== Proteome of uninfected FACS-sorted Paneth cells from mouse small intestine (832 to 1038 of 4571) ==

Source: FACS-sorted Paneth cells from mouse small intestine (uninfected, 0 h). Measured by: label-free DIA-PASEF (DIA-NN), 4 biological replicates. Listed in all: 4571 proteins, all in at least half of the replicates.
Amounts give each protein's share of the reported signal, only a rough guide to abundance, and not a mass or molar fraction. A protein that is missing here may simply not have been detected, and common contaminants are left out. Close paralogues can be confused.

rank	gene	accession	protein	share (%)
832	Ddx1	Q91VR5	ATP-dependent RNA helicase DDX1	0.016
833	Rbm47	Q91WT8	RNA-binding protein 47	0.016
834	Kpnb1	P70168	Importin subunit beta-1	0.016
835	Rbx1	P62878	E3 ubiquitin-protein ligase RBX1	0.016
836	Pcna	P17918	Proliferating cell nuclear antigen	0.016
837	Pgrmc2	Q80UU9	Membrane-associated progesterone receptor component 2	0.016
838	Fdps	Q920E5	Farnesyl pyrophosphate synthase	0.016
839	Prpf19	Q99KP6	Pre-mRNA-processing factor 19	0.016
840	Echs1	Q8BH95	Enoyl-CoA hydratase, mitochondrial	0.016
841	B2m	P01887	Beta-2-microglobulin	0.015
842	Dhrs4	Q99LB2	Dehydrogenase/reductase SDR family member 4	0.015
843	Efhd2	Q9D8Y0	EF-hand domain-containing protein D2	0.015
844	QNG1	G3X8U3	Queuosine 5'-phosphate N-glycosylase/hydrolase	0.015
845	Mat2a	Q3THS6	S-adenosylmethionine synthase isoform type-2	0.015
846	Jpt2	Q6PGH2	Jupiter microtubule associated homolog 2	0.015
847	Csde1	Q91W50	Cold shock domain-containing protein E1	0.015
848	Thrap3	Q569Z6	Thyroid hormone receptor-associated protein 3	0.015
849	Pycard	Q9EPB4	Apoptosis-associated speck-like protein containing a CARD	0.015
850	Osbp	Q3B7Z2	Oxysterol-binding protein 1	0.015
851	Tra2b	P62996	Transformer-2 protein homolog beta	0.015
852	Actr1a	P61164	Alpha-centractin	0.015
853	Luc7l2	Q7TNC4	Putative RNA-binding protein Luc7-like 2	0.015
854	Elapor1	A2AFS3	Endosome/lysosome-associated apoptosis and autophagy regulator 1	0.015
855	Sptbn1	Q62261	Spectrin beta chain, non-erythrocytic 1	0.015
856	Adh1	P00329	Alcohol dehydrogenase 1	0.015
857	Arf6	P62331	ADP-ribosylation factor 6	0.015
858	Ddrgk1	Q80WW9	DDRGK domain-containing protein 1	0.015
859	Nsf	P46460	Vesicle-fusing ATPase	0.015
860	Acy3	Q91XE4	N-acyl-aromatic-L-amino acid amidohydrolase (carboxylate-forming)	0.015
861	Csrp1	P97315	Cysteine and glycine-rich protein 1	0.015
862	Klk1	P15947	Kallikrein-1	0.015
863	Acin1	Q9JIX8	Apoptotic chromatin condensation inducer in the nucleus	0.015
864	Tbca	P48428	Tubulin-specific chaperone A	0.015
865	Rab27b	Q99P58	Ras-related protein Rab-27B	0.015
866	Dsp	E9Q557	Desmoplakin	0.015
867	Nherf1	P70441	Na(+)/H(+) exchange regulatory cofactor NHE-RF1	0.015
868	Pycr3	Q9DCC4	Pyrroline-5-carboxylate reductase 3	0.015
869	Rnps1	Q99M28	RNA-binding protein with serine-rich domain 1	0.015
870	Mcat	Q8R3F5	Malonyl-CoA-acyl carrier protein transacylase, mitochondrial	0.015
871	Scp2	P32020	Sterol carrier protein 2	0.015
872	Eif4g2	Q62448	Eukaryotic translation initiation factor 4 gamma 2	0.015
873	Prkar2a	P12367	cAMP-dependent protein kinase type II-alpha regulatory subunit	0.015
874	Arl1	P61211	ADP-ribosylation factor-like protein 1	0.015
875	Pepd	Q11136	Xaa-Pro dipeptidase	0.015
876	Ilvbl	Q8BU33	2-hydroxyacyl-CoA lyase 2	0.015
877	Actr1b	Q8R5C5	Beta-centractin	0.015
878	Nucb1	Q02819	Nucleobindin-1	0.015
879	Psmd2	Q8VDM4	26S proteasome non-ATPase regulatory subunit 2	0.015
880	Akr7a2	Q8CG76	Aflatoxin B1 aldehyde reductase member 2	0.015
881	Hnrnpa0	Q9CX86	Heterogeneous nuclear ribonucleoprotein A0	0.015
882	Fubp1	Q91WJ8	Far upstream element-binding protein 1	0.015
883	Sf3a3	Q9D554	Splicing factor 3A subunit 3	0.015
884	Camk2d	Q6PHZ2	Calcium/calmodulin-dependent protein kinase type II subunit delta	0.015
885	Naga	Q9QWR8	Alpha-N-acetylgalactosaminidase	0.015
886	Srsf5	O35326	Serine/arginine-rich splicing factor 5	0.015
887	Larp1	Q6ZQ58	La-related protein 1	0.015
888	Syne2	Q6ZWQ0	Nesprin-2	0.015
889	Ass1	P16460	Argininosuccinate synthase	0.015
890	Sap18	O55128	Histone deacetylase complex subunit SAP18	0.015
891	Psat1	Q99K85	Phosphoserine aminotransferase	0.015
892	Gpd1l	Q3ULJ0	Glycerol-3-phosphate dehydrogenase 1-like protein	0.015
893	Purb	O35295	Transcriptional regulator protein Pur-beta	0.015
894	Myh14	Q6URW6	Myosin-14	0.014
895	Ube2v1	Q9CZY3	Ubiquitin-conjugating enzyme E2 variant 1	0.014
896	Nploc4	P60670	Nuclear protein localization protein 4 homolog	0.014
897	Kif5b	Q61768	Kinesin-1 heavy chain	0.014
898	Gmps	Q3THK7	GMP synthase [glutamine-hydrolyzing]	0.014
899	Hopx	Q8R1H0	Homeodomain-only protein	0.014
900	Apex1	P28352	DNA repair nuclease/redox regulator APEX1	0.014
901	Ptpa	P58389	Serine/threonine-protein phosphatase 2A activator	0.014
902	Plpbp	Q9Z2Y8	Pyridoxal phosphate homeostasis protein	0.014
903	Hras	Q61411	GTPase HRas	0.014
904	Cers2	Q924Z4	Ceramide synthase 2	0.014
905	Lypla2	Q9WTL7	Acyl-protein thioesterase 2	0.014
906	Jagn1	Q5XKN4	Protein jagunal homolog 1	0.014
907	Usp5	P56399	Ubiquitin carboxyl-terminal hydrolase 5	0.014
908	Eif5b	Q05D44	Eukaryotic translation initiation factor 5B	0.014
909	Spr	Q64105	Sepiapterin reductase	0.014
910	Psma3	O70435	Proteasome subunit alpha type-3	0.014
911	Guca2b	O09051	Guanylate cyclase activator 2B	0.014
912	Nop56	Q9D6Z1	Nucleolar protein 56	0.014
913	Elob	P62869	Elongin-B	0.014
914	Golph3	Q9CRA5	Golgi phosphoprotein 3	0.014
915	G6pdx	Q00612	Glucose-6-phosphate 1-dehydrogenase X	0.014
916	Hsph1	Q61699	Heat shock protein 105 kDa	0.014
917	Dnajc1	Q61712	DnaJ homolog subfamily C member 1	0.014
918	Hpd	P49429	4-hydroxyphenylpyruvate dioxygenase	0.014
919	Rap1a	P62835	Ras-related protein Rap-1A	0.014
920	FAM120A	Q6A0A9	Constitutive coactivator of PPAR-gamma-like protein 1	0.014
921	Timm8a1	Q9WVA2	Mitochondrial import inner membrane translocase subunit Tim8 A	0.014
922	Aimp1	P31230	Aminoacyl tRNA synthase complex-interacting multifunctional protein 1	0.014
923	Adh5	P28474	Alcohol dehydrogenase class-3	0.014
924	Cfi	Q61129	Complement factor I	0.014
925	Dync1li1	Q8R1Q8	Cytoplasmic dynein 1 light intermediate chain 1	0.014
926	Gcc2	Q8CHG3	GRIP and coiled-coil domain-containing protein 2	0.014
927	Fabp5	Q05816	Fatty acid-binding protein 5	0.014
928	Txnrd1	Q9JMH6	Thioredoxin reductase 1, cytoplasmic	0.014
929	Eloc	P83940	Elongin-C	0.014
930	Camsap3	Q80VC9	Calmodulin-regulated spectrin-associated protein 3	0.014
931	Ndufa13	Q9ERS2	NADH dehydrogenase [ubiquinone] 1 alpha subcomplex subunit 13	0.014
932	Napa	Q9DB05	Alpha-soluble NSF attachment protein	0.014
933	Capn1	O35350	Calpain-1 catalytic subunit	0.014
934	Psmd1	Q3TXS7	26S proteasome non-ATPase regulatory subunit 1	0.014
935	Rep15	Q9D7T1	Rab15 effector protein	0.014
936	Gstt1	Q64471	Glutathione S-transferase theta-1	0.014
937	S100a11	P50543	Protein S100-A11	0.014
938	Snrnp70	Q62376	U1 small nuclear ribonucleoprotein 70 kDa	0.014
939	Lcp1	Q61233	Plastin-2	0.014
940	Scfd1	Q8BRF7	Sec1 family domain-containing protein 1	0.014
941	Mybbp1a	Q7TPV4	Myb-binding protein 1A	0.014
942	Tmem109	Q3UBX0	Voltage-gated monoatomic cation channel TMEM109	0.014
943	Dnm2	P39054	Dynamin-2	0.014
944	Arglu1	Q3UL36	Arginine and glutamate-rich protein 1	0.014
945	Mapk13	Q9Z1B7	Mitogen-activated protein kinase 13	0.014
946	Tst	P52196	Thiosulfate sulfurtransferase	0.014
947	Bzw1	Q9CQC6	eIF5-mimic protein 2	0.013
948	Pitpna	P53810	Phosphatidylinositol transfer protein alpha isoform	0.013
949	Ahcyl2	Q68FL4	Putative adenosylhomocysteinase 3	0.013
950	Dazap1	Q9JII5	DAZ-associated protein 1	0.013
951	Kit	P05532	Mast/stem cell growth factor receptor Kit	0.013
952	Cers6	Q8C172	Ceramide synthase 6	0.013
953	Ndufa2	Q9CQ75	NADH dehydrogenase [ubiquinone] 1 alpha subcomplex subunit 2	0.013
954	Ppp1cb	P62141	Serine/threonine-protein phosphatase PP1-beta catalytic subunit	0.013
955	Plec	Q9QXS1	Plectin	0.013
956	Gbf1	Q6DFZ1	Golgi-specific brefeldin A-resistance guanine nucleotide exchange factor 1	0.013
957	Pls1	Q3V0K9	Plastin-1	0.013
958	Ccdc47	Q9D024	PAT complex subunit CCDC47	0.013
959	Rbm8a	Q9CWZ3	RNA-binding protein 8A	0.013
960	Gnai2	P08752	Guanine nucleotide-binding protein G(i) subunit alpha-2	0.013
961	Hibadh	Q99L13	3-hydroxyisobutyrate dehydrogenase, mitochondrial	0.013
962	Ddx21	Q9JIK5	Nucleolar RNA helicase 2	0.013
963	Pdxk	Q8K183	Pyridoxal kinase	0.013
964	Galnt12	Q8BGT9	Polypeptide N-acetylgalactosaminyltransferase 12	0.013
965	Gpx1	P11352	Glutathione peroxidase 1	0.013
966	Cacybp	Q9CXW3	Calcyclin-binding protein	0.013
967	Ythdf3	Q8BYK6	YTH domain-containing family protein 3	0.013
968	Mcts1	Q9DB27	Malignant T-cell-amplified sequence 1	0.013
969	Bub3	Q9WVA3	Mitotic checkpoint protein BUB3	0.013
970	Pygb	Q8CI94	Glycogen phosphorylase, brain form	0.013
971	Sec23ip	Q6NZC7	SEC23-interacting protein	0.013
972	Mcu	Q3UMR5	Calcium uniporter protein, mitochondrial	0.013
973	Mia3	Q8BI84	Transport and Golgi organization protein 1 homolog	0.013
974	Bcas1	Q80YN3	Breast carcinoma-amplified sequence 1 homolog	0.013
975	Ptbp3	Q8BHD7	Polypyrimidine tract-binding protein 3	0.013
976	Acadm	P45952	Medium-chain specific acyl-CoA dehydrogenase, mitochondrial	0.013
977	Erlin2	Q8BFZ9	Erlin-2	0.013
978	Ero1a	Q8R180	ERO1-like protein alpha	0.013
979	Ociad2	Q9D8W7	OCIA domain-containing protein 2	0.013
980	Pacsin2	Q9WVE8	Protein kinase C and casein kinase substrate in neurons protein 2	0.013
981	Tkfc	Q8VC30	Triokinase/FMN cyclase	0.013
982	Tomm5	B1AXP6	Mitochondrial import receptor subunit TOM5 homolog	0.013
983	Aimp2	Q8R010	Aminoacyl tRNA synthase complex-interacting multifunctional protein 2	0.013
984	Scaf8	Q6DID3	SR-related and CTD-associated factor 8	0.013
985	Gng12	Q9DAS9	Guanine nucleotide-binding protein G(I)/G(S)/G(O) subunit gamma-12	0.013
986	Slc25a11	Q9CR62	Mitochondrial 2-oxoglutarate/malate carrier protein	0.013
987	Mapre1	Q61166	Microtubule-associated protein RP/EB family member 1	0.013
988	Ube2k	P61087	Ubiquitin-conjugating enzyme E2 K	0.013
989	Casp6	O08738	Caspase-6	0.013
990	Pak2	Q8CIN4	Serine/threonine-protein kinase PAK 2	0.013
991	Cpne3	Q8BT60	Copine-3	0.013
992	Eml4	Q3UMY5	Echinoderm microtubule-associated protein-like 4	0.013
993	S100a13	P97352	Protein S100-A13	0.013
994	Ddx17	Q501J6	Probable ATP-dependent RNA helicase DDX17	0.013
995	Chmp6	P0C0A3	Charged multivesicular body protein 6	0.013
996	Tma7	Q8K003	Translation machinery-associated protein 7	0.013
997	Rbm39	Q8VH51	RNA-binding protein 39	0.013
998	Rbp2	Q08652	Retinol-binding protein 2	0.013
999	Ndufs2	Q91WD5	NADH dehydrogenase [ubiquinone] iron-sulfur protein 2, mitochondrial	0.013
1000	Pdlim5	Q8CI51	PDZ and LIM domain protein 5	0.013
1001	Stx5	Q8K1E0	Syntaxin-5	0.013
1002	Hars2	Q99KK9	Histidine--tRNA ligase, mitochondrial	0.012
1003	Sec24a	Q3U2P1	Protein transport protein Sec24A	0.012
1004	Ndufv1	Q91YT0	NADH dehydrogenase [ubiquinone] flavoprotein 1, mitochondrial	0.012
1005	Eci1	P42125	Enoyl-CoA delta isomerase 1, mitochondrial	0.012
1006	Cox6c	Q9CPQ1	Cytochrome c oxidase subunit 6C	0.012
1007	Clptm1l	Q8BXA5	Lipid scramblase CLPTM1L	0.012
1008	Rab27a	Q9ERI2	Ras-related protein Rab-27A	0.012
1009	Psmb4	P99026	Proteasome subunit beta type-4	0.012
1010	Got1	P05201	Aspartate aminotransferase, cytoplasmic	0.012
1011	Scfd2	Q8BTY8	Sec1 family domain-containing protein 2	0.012
1012	Psmd12	Q9D8W5	26S proteasome non-ATPase regulatory subunit 12	0.012
1013	Rab8a	P55258	Ras-related protein Rab-8A	0.012
1014	Prrc1	Q3UPH1	Protein PRRC1	0.012
1015	Pycr1	Q922W5	Pyrroline-5-carboxylate reductase 1, mitochondrial	0.012
1016	Eif1	P48024	Eukaryotic translation initiation factor 1	0.012
1017	Pglyrp1	O88593	Peptidoglycan recognition protein 1	0.012
1018	Ctsz	Q9WUU7	Cathepsin Z	0.012
1019	Nudc	O35685	Nuclear migration protein nudC	0.012
1020	Mri1	Q9CQT1	Methylthioribose-1-phosphate isomerase	0.012
1021	Mpi	Q924M7	Mannose-6-phosphate isomerase	0.012
1022	Acot7	Q91V12	Cytosolic acyl coenzyme A thioester hydrolase	0.012
1023	Arl8b	Q9CQW2	ADP-ribosylation factor-like protein 8B	0.012
1024	Guk1	Q64520	Guanylate kinase	0.012
1025	Adss2	P46664	Adenylosuccinate synthetase isozyme 2	0.012
1026	Otub1	Q7TQI3	Ubiquitin thioesterase OTUB1	0.012
1027	Api5	O35841	Apoptosis inhibitor 5	0.012
1028	Necap2	Q9D1J1	Adaptin ear-binding coat-associated protein 2	0.012
1029	Vps25	Q9CQ80	Vacuolar protein-sorting-associated protein 25	0.012
1030	Mettl26	Q9DCS2	Methyltransferase-like 26	0.012
1031	Psma4	Q9R1P0	Proteasome subunit alpha type-4	0.012
1032	Trip4	Q9QXN3	Activating signal cointegrator 1	0.012
1033	Slc25a35	Q5SWT3	Solute carrier family 25 member 35	0.012
1034	Pawr	Q925B0	PRKC apoptosis WT1 regulator protein	0.012
1035	Snrpb2	Q9CQI7	U2 small nuclear ribonucleoprotein B''	0.012
1036	Timm13	P62075	Mitochondrial import inner membrane translocase subunit Tim13	0.012
1037	Sec63	Q8VHE0	Translocation protein SEC63 homolog	0.012
1038	Slc33a1	Q99J27	Acetyl-coenzyme A transporter 1	0.012